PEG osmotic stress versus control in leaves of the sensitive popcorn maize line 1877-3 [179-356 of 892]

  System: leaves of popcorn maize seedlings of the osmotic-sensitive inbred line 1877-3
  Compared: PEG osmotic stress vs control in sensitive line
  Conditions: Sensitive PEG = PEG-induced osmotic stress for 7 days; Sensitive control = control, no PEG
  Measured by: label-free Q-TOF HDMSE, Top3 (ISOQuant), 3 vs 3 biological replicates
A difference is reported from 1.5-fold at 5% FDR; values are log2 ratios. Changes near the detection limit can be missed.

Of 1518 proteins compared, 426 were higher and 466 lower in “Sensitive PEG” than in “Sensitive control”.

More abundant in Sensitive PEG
Putative nucleolar protein 5-1 (LOC103639139): +2.4; Alpha tubulin1 (LOC100037751): +2.4; 40S ribosomal protein S7 (LOC100274227): +2.4; NAD(P)H dehydrogenase subunit H (nad7): +2.4; Agmatine coumaroyltransferase (ZEAMMB73_Zm00001d023215): +2.4; Prohibitin (PHB1): +2.3; Putative WD40-like beta propeller repeat family protein (LOC103641407): +2.3; Uroporphyrinogen decarboxylase, chloroplastic (LES22): +2.3; Putative desiccation-related protein LEA14 (LOC100274480): +2.3; 4-hydroxyphenylpyruvate dioxygenase (LOC606444): +2.2; 30S ribosomal protein S3_ chloroplastic (LOC100282772): +2.2; Lipoxygenase (lox3): +2.2; Benzoxazinone synthesis4 (LOC100382554): +2.2; Small ribosomal subunit protein uS10 domain-containing protein (LOC100194044): +2.2.
alanine transaminase (ZEAMMB73_Zm00001d014258): +2.2; 40S ribosomal protein S17-1 (LOC100194345): +2.2; ABA-responsive protein (LOC100285725): +2.2; Glucose-1-phosphate adenylyltransferase (LOC542072): +2.2; NADH dehydrogenase [ubiquinone] flavoprotein 1_ mitochondrial (LOC100282384): +2.2; Methylcrotonoyl-CoA carboxylase subunit alpha (LOC100280665): +2.2; 60S ribosomal protein L30 (LOC100285769): +2.2; phospholipase D (LOC542702): +2.1; Alpha-1_4 glucan phosphorylase (LOC100285259): +2.1; H/ACA ribonucleoprotein complex subunit 4 (LOC100502498): +2.1; Zn-dependent exopeptidase superfamily protein (LOC100304311): +2.1; S5 DRBM domain-containing protein (LOC100283974): +2.1; RNA helicase (ZEAMMB73_Zm00001d007757): +2.1; Phosphoenolpyruvate carboxylase 2 (PEP4): +2.1.
GDP-mannose 3_5-epimerase 2 isoform 1 (ZEAMMB73_Zm00001d048954): +2.0; K Homology domain-containing protein (LOC118473387): +2.0; Poly [ADP-ribose] polymerase (LOC103627237): +2.0; Histone H2B.1 (P30755): +2.0; Uncharacterized protein (LOC103651028): +2.0; 40S ribosomal protein S20-1 (ZEAMMB73_Zm00001d028426): +2.0; Glutaredoxin homolog1 (ZEAMMB73_Zm00001d003081): +2.0; Uncharacterized protein (LOC100283684): +2.0; Obg-like ATPase 1 (LOC100283841): +1.9; 60S ribosomal protein L11-1 (LOC100193878): +1.9; Small ribosomal subunit protein uS8c (A0A804UD01): +1.9; Sucrose synthase (ZEAMMB73_Zm00001d029087): +1.9; adenylate kinase (ZEAMMB73_Zm00001d044103): +1.9; 60S ribosomal protein L14 (A0A804QCA6): +1.9.
40S ribosomal protein S19 (LOC103639054): +1.9; Chaperone protein dnaJ 3 (LOC100280317): +1.9; Tubulin alpha-6 chain (TUBA6): +1.9; Nucleolar protein 56 (LOC103639131): +1.8; protein disulfide-isomerase (LOC606414): +1.8; N-acetyl-gamma-glutamyl-phosphate reductase (LOC100191877): +1.8; 30S ribosomal protein S3_ chloroplastic (LOC100194112): +1.8; Beta-glucosidase3 (LOC100281760): +1.8; Peptidyl-prolyl cis-trans isomerase (LOC100283475): +1.8; 60S ribosomal protein L22-2 (LOC100192778): +1.8; Developmentally-regulated G-protein 2 (LOC100283551): +1.8; Catalase (LOC542369): +1.7; ATP synthase subunit gamma (A0A804LG22): +1.7; Phospholipase D (LOC100280155): +1.7.
peptidylprolyl isomerase (LOC100283417): +1.7; Citrate synthase (ZEAMMB73_Zm00001d016248): +1.7; phosphoenolpyruvate carboxylase (LOC542479): +1.7; Peroxidase (LOC100194034): +1.7; Formate dehydrogenase_ mitochondrial (LOC103638381): +1.7; isocitrate dehydrogenase (NADP(+)) (LOC100274592): +1.7; AAA+ ATPase domain-containing protein (LOC100274445): +1.7; acetyl-CoA C-acyltransferase (LOC100192501): +1.7; Benzoxazinone synthesis3 (LOC103652724): +1.7; Proteasome subunit alpha type (LOC100193140): +1.7; RRM domain-containing protein (LOC100191663): +1.7; Asparagine synthetase [glutamine-hydrolyzing] (asn3): +1.7; ABC transporter domain-containing protein (A0A1D6MTX4): +1.7; Argonaute105 (ZEAMMB73_Zm00001d040429): +1.7.
Superoxide dismutase (LOC100193398): +1.6; GTP-binding nuclear protein (LOC100282843): +1.6; Xylose isomerase (LOC100194385): +1.6; 26S proteasome regulatory subunit 4 homolog A (ZEAMMB73_Zm00001d007215): +1.6; Uncharacterized protein (ZEAMMB73_Zm00001d053308): +1.6; Heat shock 70 kDa protein (LOC100285374): +1.6; glutathione transferase (LOC541832): +1.6; 3-hydroxyacyl-CoA dehydrogenase (LOC100281695): +1.6; Glutathione S-transferase (LOC541834): +1.6; Peroxidase (LOC103635254): +1.6; Cation-transporting P-type ATPase C-terminal domain-containing protein (LOC100192002): +1.6; Alcohol dehydrogenase 1 (ADH1): +1.6; Acidic endochitinase (LOC100272870): +1.6; Protein-serine/threonine kinase (A0A804R940): +1.6.
Glutamine synthetase (LOC542400): +1.5; Pectin acetylesterase (LOC100274042): +1.5; RNA helicase (LOC100284697): +1.5; isoleucine--tRNA ligase (LOC100273774): +1.5; Eukaryotic translation initiation factor 2 subunit alpha (LOC100193869): +1.5.

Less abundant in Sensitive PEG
Lipoxygenase (LOX6): -3.5; RRM domain-containing protein (LOC100272318): -3.4; Chlorophyll a-b binding protein_ chloroplastic (Lhcb4*1): -3.4; cinnamyl-alcohol dehydrogenase (ZEAMMB73_Zm00001d024314): -3.4; 23 kDa subunit of oxygen evolving system of photosystem II (A0A804Q515): -3.4; Oxygen-evolving enhancer protein 1 (LOC100191684): -3.4; Uncharacterized protein (A0A804LJ13): -3.4; Photosystem I P700 chlorophyll a apoprotein A2 (psaB): -3.4; Glyceraldehyde-3-phosphate dehydrogenase A, chloroplastic (GAPA): -3.3; Oxygen evolving complex 33kDa subunit (ZEAMMB73_Zm00001d036535): -3.3; Fe2OG dioxygenase domain-containing protein (LOC103627785): -3.3; Chlorophyll a-b binding protein_ chloroplastic (LOC100273752): -3.3; 50S ribosomal protein L12-1 (LOC100277261): -3.3; Peroxidase (LOC100192603): -3.2; Photosystem I reaction center subunit IV A (ZEAMMB73_Zm00001d019518): -3.2; Ferredoxin--NADP reductase_ chloroplastic (L-FNRII): -3.2; Glyceraldehyde-3-phosphate dehydrogenase (LOC542290): -3.2; Photosystem I reaction center subunit III (LOC103625835): -3.2; Non-specific lipid-transfer protein (LOC542343): -3.2; Plastocyanin (LOC100192779): -3.2; Methyltransferase type 11 domain-containing protein (LOC100272998): -3.2; Chlorophyll a-b binding protein, chloroplastic (P06671): -3.2; Photosystem II CP47 reaction center protein (psbB): -3.2; 4-coumarate--CoA ligase (LOC542166): -3.2; NADP-dependent oxidoreductase domain-containing protein (LOC100273031): -3.2; 30S ribosomal protein S6 alpha chloroplastic (LOC100382451): -3.2.
Anthocyanidin 3-O-glucosyltransferase (BZ1): -3.2; 50S ribosomal protein L10 chloroplastic (LOC100274533): -3.1; pyruvate_ phosphate dikinase (ZEAMMB73_Zm00001d038163): -3.1; Fructose-bisphosphate aldolase (LOC100273196): -3.1; Glutamyl-tRNA(Gln) amidotransferase subunit A_ chloroplastic/mitochondrial (LOC100280064): -3.1; Patatin (ZEAMMB73_Zm00001d007604): -3.0; ATP synthase subunit b, chloroplastic (atpF): -3.0; Chlorophyll a-b binding protein_ chloroplastic (LOC542716): -3.0; Photosystem II CP43 reaction center protein (psbC): -3.0; Photosystem II D2 protein (psbD_1): -3.0; 23 kDa subunit of oxygen evolving system of photosystem II (LOC107648855): -3.0; Subtilisin-like protease (LOC100285183): -3.0; Chlorophyll a-b binding protein_ chloroplastic (LOC542530): -3.0; Photosystem I reaction center subunit II_ chloroplastic (LOC541791): -3.0; Fe2OG dioxygenase domain-containing protein (LOC542712): -2.9; Phosphoglycerate kinase (ZEAMMB73_Zm00001d038579): -2.9; S1 motif domain-containing protein (LOC100283777): -2.9; Large ribosomal subunit protein uL2cz/uL2cy (rpl2-A): -2.9; Glucose-6-phosphate isomerase (LOC100382805): -2.9; alanine transaminase (LOC100279149): -2.9; Thioredoxin-like protein CDSP32 chloroplastic (LOC100282189): -2.8; 50S ribosomal protein L12-1 (LOC107275245): -2.8; Elongation factor Ts_ mitochondrial (LOC100192861): -2.8; Shikimate kinase family protein (LOC100283991): -2.8; Glutamine synthetase (ZEAMMB73_Zm00001d026501): -2.7; RNA helicase (LOC103636001): -2.7.
Chlorophyll a-b binding protein_ chloroplastic (A0A804M0C2): -2.7; FAD/NAD(P)-binding oxidoreductase (LOC100282665): -2.7; beta-glucosidase (LOC541703): -2.7; PsbP domain-containing protein 1 chloroplastic (LOC100280179): -2.7; signal peptidase I (LOC103626952): -2.7; RNA binding protein 1 (ZEAMMB73_Zm00001d022237): -2.7; plastoquinol--plastocyanin reductase (LOC100273354): -2.7; Methylesterase 3 (LOC103635265): -2.7; NAC-A/B domain-containing protein (LOC100281315): -2.7; ACT domain-containing protein ACR (LOC100276033): -2.6; 50S ribosomal protein L11 (LOC100285173): -2.6; Chalcone-flavonone isomerase family protein (LOC100285485): -2.6; NAD(P)H dehydrogenase (quinone) (LOC100283201): -2.6; magnesium-protoporphyrin IX monomethyl ester (oxidative) cyclase (LOC103634652): -2.5; Polygalacturonase inhibitor 1 (LOC100284936): -2.5; Large ribosomal subunit protein uL14c (rpl14): -2.5; Peroxidase (ZEAMMB73_Zm00001d016185): -2.5; Phosphoglycerate kinase (LOC103635817): -2.5; Peroxidase (LOC100217011): -2.5; GDSL esterase/lipase LTL1 (LOC100285073): -2.5; Thylakoid lumenal protein TL20.3 chloroplastic (LOC100194053): -2.5; Aquaporin PIP2-4 (PIP2-4): -2.4; RRM domain-containing protein (LOC100282806): -2.4; Photosystem I reaction center subunit VI, chloroplastic (PSAH): -2.4; Rubisco LSMT substrate-binding domain-containing protein (LOC103636117): -2.4; DANA2 (LOC542205): -2.4.
Triosephosphate isomerase (LOC100191222): -2.4; GrpE protein homolog (LOC100284812): -2.4; Peptidase M16C associated domain-containing protein (LOC103628870): -2.3; ribulose-phosphate 3-epimerase (LOC100274365): -2.3; Non-specific lipid-transfer protein (P19656): -2.3; Small ribosomal subunit protein uS4c (A0A804LV96): -2.3; Mg-protoporphyrin IX chelatase (LOC732841): -2.3; Ribulose bisphosphate carboxylase large chain (rbcL): -2.3; OBG-type G domain-containing protein (LOC100274056): -2.3; NADP-dependent glyceraldehyde-3-phosphate dehydrogenase (LOC542583): -2.3; Chlorophyll a-b binding protein_ chloroplastic (A0A804QEM1): -2.2.